== BASP1 (Brain abundant membrane attached signal protein 1) in Macaca mulatta [H9ERL9] ==

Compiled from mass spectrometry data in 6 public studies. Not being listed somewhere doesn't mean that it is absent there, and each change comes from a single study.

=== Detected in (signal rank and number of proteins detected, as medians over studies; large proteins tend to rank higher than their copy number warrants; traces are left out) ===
- frontal pole — no. 7 of 6000 (1 study)
- superior temporal gyrus — no. 9 of 6000 (1 study)
- supramarginal gyrus — no. 10 of 6200 (1 study)
- hypothalamus — no. 27 of 6100 (1 study)
- hippocampus — no. 35 of 5800 (1 study)
- carotid artery — no. 55 of 4500 (1 study)
- entorhinal cortex — no. 30 of 1300 (1 study)
- dorsolateral prefrontal cortex — no. 32 of 1100 (1 study)
- primary visual cortex — no. 45 of 1200 (1 study)
- seminal plasma — no. 110 of 1600 (1 study)
- spleen — no. 530 of 6400 (1 study)
- cecum — no. 1400 of 6500 (1 study)
- uterus — no. 1200 of 4800 (1 study)
- pituitary gland — no. 1500 of 7200 (1 study)
- femoral vein — no. 1400 of 3300 (1 study)
- fallopian tube — no. 2300 of 6400 (1 study)

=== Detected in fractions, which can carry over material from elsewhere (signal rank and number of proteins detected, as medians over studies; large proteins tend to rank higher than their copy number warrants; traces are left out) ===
- prefrontal cortex, heat-stable fraction — no. 26 of 1200 (1 study)
- lens nucleus, water-insoluble fraction — no. 25 of 270 (1 study)
- lens nucleus, water-soluble fraction — no. 36 of 180 (1 study)

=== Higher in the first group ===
- gestation day 110 vs day 85 — albumin-depleted amniotic fluid from pregnant rhesus macaques — 2.1-fold (n=7)
- gestation day 135 vs day 85 — albumin-depleted amniotic fluid from pregnant rhesus macaques — 2-fold (n=7)